## psd, Phosphatidylserine decarboxylase proenzyme, Vibrio cholerae

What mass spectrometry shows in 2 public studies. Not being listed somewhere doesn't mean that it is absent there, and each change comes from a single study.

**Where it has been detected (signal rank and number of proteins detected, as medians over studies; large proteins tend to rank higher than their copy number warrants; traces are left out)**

  cultured cells; #700 of 2200 (1 study)

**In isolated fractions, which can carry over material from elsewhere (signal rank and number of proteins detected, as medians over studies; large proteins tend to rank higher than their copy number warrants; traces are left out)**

  cultured cells, membranes; #290 of 1700 (1 study)

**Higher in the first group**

  Vibrio cholerae cells | luxO and hapR double knockout vs luxO knockout | 1.3x (n=4)

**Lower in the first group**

  Vibrio cholerae cells | rpoN knockout vs wild type | 1.3x (n=4)
  Vibrio cholerae cells | luxO knockout vs wild type | 1.3x (n=4)